**SPR (Sepiapterin reductase) in Sus scrofa [A0A480ZCU6]**

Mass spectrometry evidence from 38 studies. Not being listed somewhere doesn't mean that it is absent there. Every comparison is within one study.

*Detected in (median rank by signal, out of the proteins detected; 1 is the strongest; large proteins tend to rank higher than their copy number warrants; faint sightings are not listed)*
liver: rank 320 of 3700 (2 studies, 290 to 350)
caudate nucleus: rank 380 of 5100 (1 study)
oocytes: rank 230 of 1700 (1 study)
skeletal muscle: rank 240 of 1900 (2 studies, 230 to 250)
sperm: rank 220 of 1500 (2 studies, 210 to 230)
sperm: rank 240 of 1700 (1 study)
fermented sausage (Sus scrofa with Lactococcus lactis): rank 280 of 1900 (1 study)
pancreas: rank 530 of 6500 (2 studies, 430 to 640)
cerebral cortex: rank 460 of 4600 (1 study)
lung: rank 440 of 4200 (2 studies, 300 to 590)
lung: rank 360 of 2800 (2 studies, 200 to 530)
lung lower lobe: rank 400 of 3200 (1 study)
airway leukocytes: rank 390 of 2400 (1 study)
heart: rank 290 of 1400 (1 study)
vocal fold: rank 320 of 1600 (1 study)
heart left ventricle: rank 400 of 2400 (2 studies, 350 to 450)
small intestine submucosa: rank 300 of 1300 (1 study)
lung upper lobe: rank 460 of 2900 (1 study)
artery: rank 400 of 2100 (1 study)
duodenum: rank 560 of 3500 (1 study)
pituitary gland: rank 790 of 6400 (1 study)
stomach pylorus: rank 580 of 3000 (1 study)
longissimus dorsi muscle: rank 780 of 5100 (1 study)
breast: rank 520 of 2200 (1 study)
peripheral blood mononuclear cells: rank 640 of 2800 (1 study)
kidney: rank 720 of 3300 (1 study)
stomach fundus: rank 610 of 2400 (1 study)
articular cartilage: rank 310 of 520 (1 study)
IPEC-J2 cells (Sus scrofa with Salmonella enterica): rank 630 of 2100 (1 study)
bladder urothelium: rank 310 of 490 (1 study)
pancreatic ductal organoids: rank 1400 of 8300 (1 study)
heart: rank 760 of 2400 (1 study)
skeletal muscle: rank 450 of 780 (1 study)
endometrium: rank 1100 of 5100 (1 study)
IPEC-J2 cells: rank 730 of 2000 (1 study)
distal colon: rank 1000 of 3200 (1 study)
jejunum: rank 1100 of 3500 (1 study)
proximal colon: rank 1200 of 3500 (1 study)
anterior pituitary cells: rank 1700 of 6400 (1 study)
cecum: rank 1300 of 3500 (1 study)
granulosa cells: rank 1400 of 3700 (2 studies, 1300 to 1500)
ileum: rank 1300 of 3300 (1 study)

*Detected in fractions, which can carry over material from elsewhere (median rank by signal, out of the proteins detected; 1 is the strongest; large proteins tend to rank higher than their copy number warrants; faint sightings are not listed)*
artery, decellularized extracellular matrix: rank 400 of 2400 (1 study)
liver, cytosol: rank 360 of 1300 (1 study)

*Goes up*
abdominal sepsis with early APRV vs sham laparotomy, in blood plasma of female Yorkshire pigs depleted of abundant proteins, 36 h into the experiment: 2-fold (n=4)
6 months vs 0 months old, large-body Lijiang pigs, in longissimus dorsi muscle of large-body Lijiang pigs: 3.8-fold (n=3)
6 months vs 0 months old, small-body Lijiang pigs, in longissimus dorsi muscle of small-body Lijiang pigs: 4.3-fold (n=3)

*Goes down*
Duchenne muscular dystrophy model (DMD exon 52 deletion) vs wild type, in skeletal muscle (tibialis cranialis) of 3.5-month-old pigs: 2.3-fold (n=3)